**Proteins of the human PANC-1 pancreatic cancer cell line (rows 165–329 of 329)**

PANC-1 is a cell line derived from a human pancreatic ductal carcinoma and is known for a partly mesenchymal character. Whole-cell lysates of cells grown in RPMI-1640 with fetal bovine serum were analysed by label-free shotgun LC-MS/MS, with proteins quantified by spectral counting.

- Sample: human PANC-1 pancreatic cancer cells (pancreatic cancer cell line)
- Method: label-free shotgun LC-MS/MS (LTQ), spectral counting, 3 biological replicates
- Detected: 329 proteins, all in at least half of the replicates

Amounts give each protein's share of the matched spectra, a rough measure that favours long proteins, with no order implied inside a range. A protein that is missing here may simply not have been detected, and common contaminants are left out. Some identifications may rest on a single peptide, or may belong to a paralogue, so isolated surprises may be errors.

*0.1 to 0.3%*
- ALDOC
- ARF1
- CFL2
- CTSD
- EIF5A
- FASN
- FSCN1
- GANAB
- GDI2
- GSTP1
- HMGB1
- HNRNPA1
- HNRNPL
- HNRNPU
- HSPA7
- INA
- KPNB1
- LRPPRC
- MYL6B
- NACA
- PDIA6
- PPIB
- PRDX3
- PRDX4
- PRKCSH
- PTMA
- RPL11
- RPL13A
- RPL22
- RPLP0
- RPS16
- RPS19
- RPS25
- RPS7
- RPS9
- RPSA
- SLC25A4
- SPTBN4
- TUBAL3
- VDAC2

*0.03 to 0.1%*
- AHCY
- AHNAK2
- ANXA1
- ARCN1
- ARPC4
- ATIC
- BSG
- CALR
- CANX
- CCDC102A
- CCT6B
- CD59
- CES1
- CLTC
- CRIP1
- CTPS1
- CTTN
- CYR61
- DBI
- DIAPH3
- DSTN
- EEF1B2
- EIF4A3
- EIF5AL1
- ENO2
- FBL
- FKBP1A
- FLNC
- G6PD
- GDI1
- GSTO1
- H3-3A
- H3-5
- HN1
- HNRNPA1L2
- HNRNPAB
- HNRNPF
- HNRNPH1
- HPRT1
- HSP90AA5P
- HSP90AB4P
- HSPA4
- LDHAL6A
- MYH11
- MYH14
- MYOF
- NACAP1
- NAP1L4
- NONO
- OR2T35
- PA2G4
- PAFAH1B2
- PCBP1
- PCBP2
- PFDN2
- PFKP
- PGAM4
- PHB
- PKLR
- PLIN3
- PPIAL4A
- PRDX2
- PRDX6
- PRSS3
- PSAT1
- PTBP1
- PTGES3
- PYGB
- RAP1B
- RBM3
- RHOC
- RNH1
- RPL10
- RPL21
- RPL23
- RPL23A
- RPL24
- RPL26
- RPL27
- RPL27A
- RPL30
- RPL32
- RPL36
- RPL37A
- RPL38
- RPL5
- RPL7A
- RPL8
- RPLP0P6
- RPS11
- RPS12
- RPS21
- RPS3
- RPS4X
- RPS6
- RTN4
- RUVBL1
- RUVBL2
- S100A10
- S100A6
- SERPINH1
- SLC25A31
- SNRPD1
- SNRPE
- SQRDL
- SRSF2
- SRSF3
- SRSF6
- SSBP1
- ST13
- ST13P4
- STIP1
- STMN4
- TALDO1
- TLN1
- TM9SF3
- TMPO
- TMSB10
- TPM1
- TRAP1
- TUFM
- TXN
- UBA1
- UGDH
- YARS1